**Cavia porcellus VCP Uncharacterized protein**

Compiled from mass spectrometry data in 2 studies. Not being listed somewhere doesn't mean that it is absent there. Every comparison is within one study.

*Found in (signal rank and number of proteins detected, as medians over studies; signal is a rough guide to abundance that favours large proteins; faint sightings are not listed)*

retina	rank 96 of 6600 (1 study)
sclera	rank 93 of 6100 (1 study)
choroid	rank 100 of 6700 (1 study)
cochlea	rank 86 of 1300 (1 study)